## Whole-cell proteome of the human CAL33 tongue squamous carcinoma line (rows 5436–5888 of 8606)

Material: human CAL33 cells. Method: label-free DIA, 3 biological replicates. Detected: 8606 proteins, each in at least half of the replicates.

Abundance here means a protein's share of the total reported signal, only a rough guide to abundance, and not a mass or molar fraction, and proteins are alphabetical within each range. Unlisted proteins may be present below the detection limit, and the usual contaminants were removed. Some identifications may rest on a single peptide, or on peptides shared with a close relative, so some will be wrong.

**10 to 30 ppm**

| Gene | Name |
| --- | --- |
| ABCB10 | ATP-binding cassette sub-family B member 10, mitochondrial |
| ABCC4 | ATP-binding cassette sub-family C member 4 |
| ABHD4 | (Lyso)-N-acylphosphatidylethanolamine lipase |
| ABHD6 | Monoacylglycerol lipase ABHD6 |
| ACAD11 | Acyl-CoA dehydrogenase family member 11 |
| ACBD5 | Acyl-CoA-binding domain-containing protein 5 |
| ADAM15 | Disintegrin and metalloproteinase domain-containing protein 15 |
| ADAT3 | Probable inactive tRNA-specific adenosine deaminase-like protein 3 |
| ADGRF4 | Adhesion G protein-coupled receptor F4 |
| AFTPH | Aftiphilin |
| AGFG2 | Arf-GAP domain and FG repeat-containing protein 2 |
| AGPAT2 | 1-acyl-sn-glycerol-3-phosphate acyltransferase beta |
| AGPAT5 | 1-acyl-sn-glycerol-3-phosphate acyltransferase epsilon |
| AHDC1 | Transcription factor Gibbin |
| AKIRIN2 | Akirin-2 |
| AKTIP | AKT-interacting protein |
| ALDH1B1 | Aldehyde dehydrogenase X, mitochondrial |
| ALG6 | Dolichyl pyrophosphate Man9GlcNAc2 alpha-1,3-glucosyltransferase |
| ALKBH7 | Alpha-ketoglutarate-dependent dioxygenase alkB homolog 7, mitochondrial |
| ANAPC13 | Anaphase-promoting complex subunit 13 |
| ANK2 | Ankyrin-2 |
| ANKRD52 | Serine/threonine-protein phosphatase 6 regulatory ankyrin repeat subunit C |
| ANPEP | Aminopeptidase N |
| ANXA6 | Annexin A6 |
| ANXA8 | Annexin A8 |
| APC | Adenomatous polyposis coli protein |
| ARB2A | Cotranscriptional regulator ARB2A |
| ARHGAP32 | Rho GTPase-activating protein 32 |
| ARID4B | AT-rich interactive domain-containing protein 4B |
| ARL4C | ADP-ribosylation factor-like protein 4C |
| ARL6IP4 | ADP-ribosylation factor-like protein 6-interacting protein 4 |
| ARPIN | Arpin |
| ARRB2 | Beta-arrestin-2 |
| ASRGL1 | Isoaspartyl peptidase/L-asparaginase |
| ATG5 | Autophagy protein 5 |
| ATR | Serine/threonine-protein kinase ATR |
| BAG2 | BAG family molecular chaperone regulator 2 |
| BAG5 | BAG family molecular chaperone regulator 5 |
| BCAR3 | Breast cancer anti-estrogen resistance protein 3 |
| BIRC5 | Baculoviral IAP repeat-containing protein 5 |
| BLOC1S1 | Biogenesis of lysosome-related organelles complex 1 subunit 1 |
| BLOC1S6 | Biogenesis of lysosome-related organelles complex 1 subunit 6 |
| BSCL2 | Seipin |
| C15orf40 | UPF0235 protein C15orf40 |
| C1orf174 | UPF0688 protein C1orf174 |
| CAAP1 | Caspase activity and apoptosis inhibitor 1 |
| CACHD1 | VWFA and cache domain-containing protein 1 |
| CBR4 | 3-oxoacyl-[acyl-carrier-protein] reductase |
| CC2D1B | Coiled-coil and C2 domain-containing protein 1B |
| CCDC117 | Coiled-coil domain-containing protein 117 |
| CCNF | Cyclin-F |
| CCNL1 | Cyclin-L1 |
| CD40 | Tumor necrosis factor receptor superfamily member 5 |
| CDC42BPG | Serine/threonine-protein kinase MRCK gamma |
| CDK5RAP2 | CDK5 regulatory subunit-associated protein 2 |
| CDR2 | Cerebellar degeneration-related protein 2 |
| CEP128 | Centrosomal protein of 128 kDa |
| CHD2 | Chromodomain-helicase-DNA-binding protein 2 |
| CKAP2 | Cytoskeleton-associated protein 2 |
| CLDN4 | Claudin-4 |
| CLIC3 | Chloride intracellular channel protein 3 |
| CLIP2 | CAP-Gly domain-containing linker protein 2 |
| CLU | Clusterin |
| CMC4 | Cx9C motif-containing protein 4 |
| CNNM4 | Metal transporter CNNM4 |
| COA7 | Cytochrome c oxidase assembly factor 7 |
| COG6 | Conserved oligomeric Golgi complex subunit 6 |
| COL12A1 | Collagen alpha-1(XII) chain |
| COL1A1 | Collagen alpha-1(I) chain |
| COL4A1 | Collagen alpha-1(IV) chain |
| COL4A6 | Collagen alpha-6(IV) chain |
| CPA4 | Carboxypeptidase A4 |
| CRCP | DNA-directed RNA polymerase III subunit RPC9 |
| CST3 | Cystatin-C |
| CTU1 | Cytoplasmic tRNA 2-thiolation protein 1 |
| CUTC | Copper homeostasis protein cutC homolog |
| CYP20A1 | Cytochrome P450 20A1 |
| DDA1 | DET1- and DDB1-associated protein 1 |
| DERL2 | Derlin-2 |
| DESI1 | Desumoylating isopeptidase 1 |
| DHX32 | Putative pre-mRNA-splicing factor ATP-dependent RNA helicase DHX32 |
| DIAPH2 | Protein diaphanous homolog 2 |
| DOCK5 | Dedicator of cytokinesis protein 5 |
| DPY19L4 | Probable C-mannosyltransferase DPY19L4 |
| DTL | Denticleless protein homolog |
| DUS3L | tRNA-dihydrouridine(47) synthase [NAD(P)(+)]-like |
| DUSP14 | Dual specificity protein phosphatase 14 |
| DYNC2H1 | Cytoplasmic dynein 2 heavy chain 1 |
| E2F4 | Transcription factor E2F4 |
| EAPP | E2F-associated phosphoprotein |
| ELP2 | Elongator complex protein 2 |
| ELP6 | Elongator complex protein 6 |
| EMILIN1 | EMILIN-1 |
| ENO3 | Beta-enolase |
| ENOSF1 | Mitochondrial enolase superfamily member 1 |
| ENTPD6 | Ectonucleoside triphosphate diphosphohydrolase 6 |
| EPCAM | Epithelial cell adhesion molecule |
| ERI1 | 3'-5' exoribonuclease 1 |
| ESPN | Espin |
| EXTL3 | Exostosin-like 3 |
| FAM83F | Protein FAM83F |
| FARP2 | FERM, ARHGEF and pleckstrin domain-containing protein 2 |
| FCF1 | rRNA-processing protein FCF1 homolog |
| FIBP | Acidic fibroblast growth factor intracellular-binding protein |
| FILIP1 | Filamin-A-interacting protein 1 |
| FOXJ2 | Forkhead box protein J2 |
| FOXO3 | Forkhead box protein O3 |
| FSD1 | Fibronectin type III and SPRY domain-containing protein 1 |
| GAA | Lysosomal alpha-glucosidase |
| GALNT1 | Polypeptide N-acetylgalactosaminyltransferase 1 |
| GEMIN6 | Gem-associated protein 6 |
| GEMIN8 | Gem-associated protein 8 |
| GGCX | Vitamin K-dependent gamma-carboxylase |
| GHDC | GH3 domain-containing protein |
| GIT2 | ARF GTPase-activating protein GIT2 |
| GLMP | Glycosylated lysosomal membrane protein |
| GNL3L | Guanine nucleotide-binding protein-like 3-like protein |
| GPATCH11 | G patch domain-containing protein 11 |
| GPCPD1 | Glycerophosphocholine phosphodiesterase GPCPD1 |
| HAUS7 | HAUS augmin-like complex subunit 7 |
| HDAC6 | Protein deacetylase HDAC6 |
| HEATR6 | HEAT repeat-containing protein 6 |
| HERC6 | Probable E3 ubiquitin-protein ligase HERC6 |
| HLCS | Biotin--protein ligase |
| HOOK3 | Protein Hook homolog 3 |
| HOXD13 | Homeobox protein Hox-D13 |
| HS6ST2 | Heparan-sulfate 6-O-sulfotransferase 2 |
| HSCB | Iron-sulfur cluster co-chaperone protein HscB |
| HSP90AA4P | Putative heat shock protein HSP 90-alpha A4 |
| HYCC1 | Hyccin |
| IFT52 | Intraflagellar transport protein 52 homolog |
| IL2RG | Cytokine receptor common subunit gamma |
| ING5 | Inhibitor of growth protein 5 |
| ITFG2 | KICSTOR complex protein ITFG2 |
| ITGA11 | Integrin alpha-11 |
| JAG1 | Protein jagged-1 |
| KCTD18 | BTB/POZ domain-containing protein KCTD18 |
| KDELR1 | ER lumen protein-retaining receptor 1 |
| KDM3A | Lysine-specific demethylase 3A |
| KDSR | 3-ketodihydrosphingosine reductase |
| KHDC4 | KH homology domain-containing protein 4 |
| KIF14 | Kinesin-like protein KIF14 |
| KIF1C | Kinesin-like protein KIF1C |
| KIF3B | Kinesin-like protein KIF3B |
| KIRREL1 | Kin of IRRE-like protein 1 |
| KLF3 | Krueppel-like factor 3 |
| KLHL42 | Kelch-like protein 42 |
| KRTCAP2 | Dolichyl-diphosphooligosaccharide--protein glycosyltransferase subunit KCP2 |
| LAMTOR3 | Ragulator complex protein LAMTOR3 |
| LOC400499 | Putative uncharacterized protein LOC400499 |
| LPIN3 | Phosphatidate phosphatase LPIN3 |
| MACO1 | Macoilin |
| MACROD1 | ADP-ribose glycohydrolase MACROD1 |
| MAEA | E3 ubiquitin-protein transferase MAEA |
| MAFF | Transcription factor MafF |
| MAFG | Transcription factor MafG |
| MAGED2 | Melanoma-associated antigen D2 |
| MALSU1 | Mitochondrial assembly of ribosomal large subunit protein 1 |
| MALT1 | Mucosa-associated lymphoid tissue lymphoma translocation protein 1 |
| MAPK9 | Mitogen-activated protein kinase 9 |
| MARCHF7 | E3 ubiquitin-protein ligase MARCHF7 |
| MCRIP2 | MAPK regulated corepressor interacting protein 2 |
| MDK | Midkine |
| MEAF6 | Chromatin modification-related protein MEAF6 |
| MED11 | Mediator of RNA polymerase II transcription subunit 11 |
| MED18 | Mediator of RNA polymerase II transcription subunit 18 |
| MPZL2 | Myelin protein zero-like protein 2 |
| MTFMT | Methionyl-tRNA formyltransferase, mitochondrial |
| NADSYN1 | Glutamine-dependent NAD(+) synthetase |
| NAV1 | Neuron navigator 1 |
| NDUFA3 | NADH dehydrogenase [ubiquinone] 1 alpha subcomplex subunit 3 |
| NDUFAF5 | Arginine-hydroxylase NDUFAF5, mitochondrial |
| NF2 | Merlin |
| NFAT5 | Nuclear factor of activated T-cells 5 |
| NFX1 | Transcriptional repressor NF-X1 |
| NHS | Actin remodeling regulator NHS |
| NIPSNAP3A | Protein NipSnap homolog 3A |
| NME4 | Nucleoside diphosphate kinase, mitochondrial |
| NMNAT1 | Nicotinamide/nicotinic acid mononucleotide adenylyltransferase 1 |
| NQO1 | NAD(P)H dehydrogenase [quinone] 1 |
| NR2F2 | COUP transcription factor 2 |
| NSD3 | Histone-lysine N-methyltransferase NSD3 |
| NSRP1 | Nuclear speckle splicing regulatory protein 1 |
| NTHL1 | Endonuclease III-like protein 1 |
| NUF2 | Kinetochore protein Nuf2 |
| OPA3 | Optic atrophy 3 protein |
| OSGEPL1 | tRNA N6-adenosine threonylcarbamoyltransferase, mitochondrial |
| OTUD3 | OTU domain-containing protein 3 |
| PAGR1 | PAXIP1-associated glutamate-rich protein 1 |
| PCNT | Pericentrin |
| PHKA2 | Phosphorylase b kinase regulatory subunit alpha, liver isoform |
| PIGU | GPI-anchor transamidase component PIGU |
| PIK3C3 | Phosphatidylinositol 3-kinase catalytic subunit type 3 |
| PLEKHM2 | Pleckstrin homology domain-containing family M member 2 |
| POC5 | Centrosomal protein POC5 |
| POGK | Pogo transposable element with KRAB domain |
| POLR3K | DNA-directed RNA polymerase III subunit RPC10 |
| PPP6R2 | Serine/threonine-protein phosphatase 6 regulatory subunit 2 |
| PRDM10 | PR domain zinc finger protein 10 |
| PROM2 | Prominin-2 |
| PTAR1 | Protein prenyltransferase alpha subunit repeat-containing protein 1 |
| PTDSS2 | Phosphatidylserine synthase 2 |
| PTPRZ1 | Receptor-type tyrosine-protein phosphatase zeta |
| PTRH2 | Peptidyl-tRNA hydrolase 2, mitochondrial |
| QPCTL | Glutaminyl-peptide cyclotransferase-like protein |
| QRICH1 | Transcriptional regulator QRICH1 |
| RAB12 | Ras-related protein Rab-12 |
| RAB24 | Ras-related protein Rab-24 |
| RAD51AP1 | RAD51-associated protein 1 |
| RASSF7 | Ras association domain-containing protein 7 |
| RBMXL1 | RNA binding motif protein, X-linked-like-1 |
| RBPMS | RNA-binding protein with multiple splicing |
| RCE1 | CAAX prenyl protease 2 |
| RGS19 | Regulator of G-protein signaling 19 |
| RNF4 | E3 ubiquitin-protein ligase RNF4 |
| RSRC1 | Serine/Arginine-related protein 53 |
| RUSF1 | RUS family member 1 |
| SCNM1 | Sodium channel modifier 1 |
| SEPSECS | O-phosphoseryl-tRNA(Sec) selenium transferase |
| SETDB1 | Histone-lysine N-methyltransferase SETDB1 |
| SFXN3 | Sideroflexin-3 |
| SGF29 | SAGA-associated factor 29 |
| SH2D7 | SH2 domain-containing protein 7 |
| SIK2 | Serine/threonine-protein kinase SIK2 |
| SIPA1 | Signal-induced proliferation-associated protein 1 |
| SLC1A3 | Excitatory amino acid transporter 1 |
| SLC23A2 | Solute carrier family 23 member 2 |
| SLC25A31 | ADP/ATP translocase 4 |
| SLC25A46 | Mitochondrial outer membrane protein SLC25A46 |
| SLC35B1 | Solute carrier family 35 member B1 |
| SLC38A9 | Neutral amino acid transporter 9 |
| SLC5A6 | Sodium-dependent multivitamin transporter |
| SLC6A8 | Sodium- and chloride-dependent creatine transporter 1 |
| SLIT1 | Slit homolog 1 protein |
| SLMAP | Sarcolemmal membrane-associated protein |
| SMARCAL1 | SWI/SNF-related matrix-associated actin-dependent regulator of chromatin subfamily A-like protein 1 |
| SMC5 | Structural maintenance of chromosomes protein 5 |
| SMIM7 | Small integral membrane protein 7 |
| SMYD4 | Protein-lysine N-methyltransferase SMYD4 |
| SNAP47 | Synaptosomal-associated protein 47 |
| SNRNP48 | U11/U12 small nuclear ribonucleoprotein 48 kDa protein |
| SNX11 | Sorting nexin-11 |
| SOS1 | Son of sevenless homolog 1 |
| SOX2 | Transcription factor SOX-2 |
| SRCAP | Helicase SRCAP |
| SSNA1 | Microtubule nucleation factor SSNA1 |
| STARD13 | StAR-related lipid transfer protein 13 |
| STARD7 | StAR-related lipid transfer protein 7, mitochondrial |
| STAT2 | Signal transducer and activator of transcription 2 |
| STON2 | Stonin-2 |
| STX3 | Syntaxin-3 |
| SUDS3 | Sin3 histone deacetylase corepressor complex component SDS3 |
| SYNRG | Synergin gamma |
| SYVN1 | E3 ubiquitin-protein ligase synoviolin |
| TCF12 | Transcription factor 12 |
| TDRD3 | Tudor domain-containing protein 3 |
| TECPR2 | Tectonin beta-propeller repeat-containing protein 2 |
| TENT4B | Terminal nucleotidyltransferase 4B |
| THAP4 | Peroxynitrite isomerase THAP4 |
| TIMM17B | Mitochondrial import inner membrane translocase subunit Tim17-B |
| TLCD1 | TLC domain-containing protein 1 |
| TLK2 | Serine/threonine-protein kinase tousled-like 2 |
| TMEM263 | Transmembrane protein 263 |
| TMEM41B | Transmembrane protein 41B |
| TMEM47 | Transmembrane protein 47 |
| TMEM69 | Transmembrane protein 69 |
| TMF1 | TATA element modulatory factor |
| TNRC6A | Trinucleotide repeat-containing gene 6A protein |
| TPRKB | EKC/KEOPS complex subunit TPRKB |
| TRABD | TraB domain-containing protein |
| TRAF6 | TNF receptor-associated factor 6 |
| TRAF7 | E3 ubiquitin-protein ligase TRAF7 |
| TRAPPC10 | Trafficking protein particle complex subunit 10 |
| TRAPPC13 | Trafficking protein particle complex subunit 13 |
| TRAPPC6B | Trafficking protein particle complex subunit 6B |
| TRIM32 | E3 ubiquitin-protein ligase TRIM32 |
| TRIM65 | E3 ubiquitin-protein ligase TRIM65 |
| TRIO | Triple functional domain protein |
| TTC3 | E3 ubiquitin-protein ligase TTC3 |
| TTI2 | TELO2-interacting protein 2 |
| TTL | Tubulin--tyrosine ligase |
| TUBB2B | Tubulin beta-2B chain |
| UBP1 | Upstream-binding protein 1 |
| ULBP3 | UL16-binding protein 3 |
| UNC13B | Protein unc-13 homolog B |
| USF3 | Basic helix-loop-helix domain-containing protein USF3 |
| USP11 | Ubiquitin carboxyl-terminal hydrolase 11 |
| USP13 | Ubiquitin carboxyl-terminal hydrolase 13 |
| USP34 | Ubiquitin carboxyl-terminal hydrolase 34 |
| UXS1 | UDP-glucuronic acid decarboxylase 1 |
| VIPAS39 | Spermatogenesis-defective protein 39 homolog |
| VPS37C | Vacuolar protein sorting-associated protein 37C |
| WDR45B | WD repeat domain phosphoinositide-interacting protein 3 |
| YAE1 | Protein YAE1 homolog |
| ZBTB21 | Zinc finger and BTB domain-containing protein 21 |
| ZBTB9 | Zinc finger and BTB domain-containing protein 9 |
| ZC3HAV1L | Zinc finger CCCH-type antiviral protein 1-like |
| ZCCHC9 | Zinc finger CCHC domain-containing protein 9 |
| ZFAND3 | AN1-type zinc finger protein 3 |
| ZNF121 | Zinc finger protein 121 |
| ZNF280C | Zinc finger protein 280C |
| ZNF330 | Zinc finger protein 330 |
| ZNF592 | Zinc finger protein 592 |
| ZNG1B | Zinc-regulated GTPase metalloprotein activator 1B |

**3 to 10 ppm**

| Symbol | Name |
| --- | --- |
| AASDH | Beta-alanine-activating enzyme |
| ACSS1 | Acetyl-coenzyme A synthetase 2-like, mitochondrial |
| AIFM2 | Ferroptosis suppressor protein 1 |
| AKNA | Microtubule organization protein AKNA |
| ALG11 | GDP-Man:Man(3)GlcNAc(2)-PP-Dol alpha-1,2-mannosyltransferase |
| ALG13 | UDP-N-acetylglucosamine transferase subunit ALG13 |
| ALKBH1 | Nucleic acid dioxygenase ALKBH1 |
| AREG | Amphiregulin |
| ATAD2B | ATPase family AAA domain-containing protein 2B |
| ATF7 | Cyclic AMP-dependent transcription factor ATF-7 |
| B4GALT4 | Beta-1,4-galactosyltransferase 4 |
| BCAT1 | Branched-chain-amino-acid aminotransferase, cytosolic |
| BNIP1 | Vesicle transport protein SEC20 |
| BNIP3L | BCL2/adenovirus E1B 19 kDa protein-interacting protein 3-like |
| BRMS1L | Breast cancer metastasis-suppressor 1-like protein |
| CASZ1 | Zinc finger protein castor homolog 1 |
| CAVIN2 | Caveolae-associated protein 2 |
| CCDC88C | Protein Daple |
| CDCA7 | Cell division cycle-associated protein 7 |
| CELSR1 | Cadherin EGF LAG seven-pass G-type receptor 1 |
| CEP290 | Centrosomal protein of 290 kDa |
| CEP350 | Centrosome-associated protein 350 |
| CFAP91 | Cilia- and flagella-associated protein 91 |
| CIAO2A | Cytosolic iron-sulfur assembly component 2A |
| CNOT7 | CCR4-NOT transcription complex subunit 7 |
| COL28A1 | Collagen alpha-1(XXVIII) chain |
| COX15 | Heme A synthase COX15 |
| CTPS2 | CTP synthase 2 |
| DCTN5 | Dynactin subunit 5 |
| DDX25 | ATP-dependent RNA helicase DDX25 |
| DENND1C | DENN domain-containing protein 1C |
| DENND4C | DENN domain-containing protein 4C |
| DGCR8 | Microprocessor complex subunit DGCR8 |
| DNAAF2 | Protein kintoun |
| DNAJC1 | DnaJ homolog subfamily C member 1 |
| DNTT | DNA nucleotidylexotransferase |
| DUS1L | tRNA-dihydrouridine(16/17) synthase [NAD(P)(+)]-like |
| EFNB2 | Ephrin-B2 |
| ELMO1 | Engulfment and cell motility protein 1 |
| ENO2 | Gamma-enolase |
| ERCC5 | DNA excision repair protein ERCC-5 |
| ERCC6 | DNA excision repair protein ERCC-6 |
| EXD2 | Exonuclease 3'-5' domain-containing protein 2 |
| EXPH5 | Exophilin-5 |
| FAM111A | Serine protease FAM111A |
| FAM133B | Protein FAM133B |
| FBXL6 | F-box/LRR-repeat protein 6 |
| FBXW9 | F-box/WD repeat-containing protein 9 |
| FGFBP1 | Fibroblast growth factor-binding protein 1 |
| FIGNL1 | Fidgetin-like protein 1 |
| FLYWCH1 | FLYWCH-type zinc finger-containing protein 1 |
| FOXA1/FOXA3 | Hepatocyte nuclear factor 3-alpha |
| GIMAP1-GIMAP5 | GIMAP1-GIMAP5 readthrough |
| GON4L | GON-4-like protein |
| GPN3 | GPN-loop GTPase 3 |
| GPRASP3 | G protein-coupled receptor associated sorting protein 3 |
| GPS2 | G protein pathway suppressor 2 |
| GTF2H5 | General transcription factor IIH subunit 5 |
| GTPBP8 | GTP-binding protein 8 |
| HEMK2 | Methyltransferase HEMK2 |
| HERC1 | Probable E3 ubiquitin-protein ligase HERC1 |
| HMGN4 | High mobility group nucleosome-binding domain-containing protein 4 |
| HMGXB4 | HMG domain-containing protein 4 |
| HPGD | 15-hydroxyprostaglandin dehydrogenase [NAD(+)] |
| ICMT | Protein-S-isoprenylcysteine O-methyltransferase |
| IKZF2 | Zinc finger protein Helios |
| INIP | SOSS complex subunit C |
| IRAG2 | Inositol 1,4,5-triphosphate receptor associated 2 |
| JMJD4 | 2-oxoglutarate and iron-dependent oxygenase JMJD4 |
| KCT2 | Keratinocyte-associated transmembrane protein 2 |
| KDM5C | Lysine-specific demethylase 5C |
| KLF4 | Krueppel-like factor 4 |
| KLHDC10 | Kelch domain-containing protein 10 |
| KRCC1 | Lysine-rich coiled-coil protein 1 |
| LCMT2 | tRNA wybutosine-synthesizing protein 4 |
| LOXHD1 | Lipoxygenase homology domain-containing protein 1 |
| LRRC42 | Leucine-rich repeat-containing protein 42 |
| MACC1 | Metastasis-associated in colon cancer protein 1 |
| MARF1 | Meiosis regulator and mRNA stability factor 1 |
| MITD1 | MIT domain-containing protein 1 |
| MRM1 | rRNA methyltransferase 1, mitochondrial |
| MRM2 | rRNA methyltransferase 2, mitochondrial |
| MRPS21 | Small ribosomal subunit protein bS21m |
| MYL6B | Myosin light chain 6B |
| MZT1 | Mitotic-spindle organizing protein 1 |
| NABP2 | SOSS complex subunit B1 |
| NDN | Necdin |
| NDUFAF6 | NADH dehydrogenase (ubiquinone) complex I, assembly factor 6 |
| NEK1 | Serine/threonine-protein kinase Nek1 |
| NFIX | Nuclear factor 1 X-type |
| NKAP | NF-kappa-B-activating protein |
| NME6 | Nucleoside diphosphate kinase 6 |
| NOTCH3 | Neurogenic locus notch homolog protein 3 |
| PBLD | Phenazine biosynthesis-like domain-containing protein |
| PCDH9 | Protocadherin-9 |
| PI4K2B | Phosphatidylinositol 4-kinase type 2-beta |
| POLG2 | DNA polymerase subunit gamma-2 |
| POLR1H | DNA-directed RNA polymerase I subunit RPA12 |
| POLR3A | DNA-directed RNA polymerase III subunit RPC1 |
| PRR14L | Protein PRR14L |
| PRRG4 | Transmembrane gamma-carboxyglutamic acid protein 4 |
| R3HDM1 | R3H domain-containing protein 1 |
| RANGRF | Ran guanine nucleotide release factor |
| RGPD5 | RANBP2-like and GRIP domain-containing protein 5/6 |
| RNF146 | E3 ubiquitin-protein ligase RNF146 |
| RNF220 | E3 ubiquitin-protein ligase RNF220 |
| RUSC1 | AP-4 complex accessory subunit RUSC1 |
| SAP30L | Histone deacetylase complex subunit SAP30L |
| SCO2 | Protein SCO2 homolog, mitochondrial |
| SEC11C | Signal peptidase complex catalytic subunit SEC11C |
| SESTD1 | SEC14 domain and spectrin repeat-containing protein 1 |
| SIN3B | Paired amphipathic helix protein Sin3b |
| SLC39A7 | Zinc transporter SLC39A7 |
| SLC4A7 | Sodium bicarbonate cotransporter 3 |
| SMTN | Smoothelin |
| SNX24 | Sorting nexin-24 |
| SPG7 | Mitochondrial inner membrane m-AAA protease component paraplegin |
| SUOX | Sulfite oxidase, mitochondrial |
| SV2A | Synaptic vesicle glycoprotein 2A |
| TADA1 | Transcriptional adapter 1 |
| TAF1 | Transcription initiation factor TFIID subunit 1 |
| TAF6L | TAF6-like RNA polymerase II p300/CBP-associated factor-associated factor 65 kDa subunit 6L |
| TBX2 | T-box transcription factor TBX2 |
| TDG | G/T mismatch-specific thymine DNA glycosylase |
| TLK1 | Serine/threonine-protein kinase tousled-like 1 |
| TMEM222 | Transmembrane protein 222 |
| TOM1L1 | TOM1-like protein 1 |
| TOPBP1 | DNA topoisomerase 2-binding protein 1 |
| TRIM14 | Tripartite motif-containing protein 14 |
| TRPC4AP | Short transient receptor potential channel 4-associated protein |
| TRPT1 | tRNA 2'-phosphotransferase 1 |
| TSC22D2 | TSC22 domain family protein 2 |
| TUBA8 | Tubulin alpha-8 chain |
| TUT1 | Speckle targeted PIP5K1A-regulated poly(A) polymerase |
| UBIAD1 | UbiA prenyltransferase domain-containing protein 1 |
| UQCC6 | Ubiquinol-cytochrome c reductase complex assembly factor 6 |
| USP4 | Ubiquitin carboxyl-terminal hydrolase 4 |
| VGLL4 | Transcription cofactor vestigial-like protein 4 |
| VPS41 | Vacuolar protein sorting-associated protein 41 homolog |
| VPS50 | Syndetin |
| VPS8 | Vacuolar protein sorting-associated protein 8 homolog |
| WDR47 | WD repeat-containing protein 47 |
| WDR62 | WD repeat-containing protein 62 |
| ZC3H3 | Zinc finger CCCH domain-containing protein 3 |
| ZCCHC10 | Zinc finger CCHC domain-containing protein 10 |
| ZDHHC4 | Palmitoyltransferase ZDHHC4 |
| ZFC3H1 | Zinc finger C3H1 domain-containing protein |
| ZNF451 | E3 SUMO-protein ligase ZNF451 |
| ZNF672 | Zinc finger protein 672 |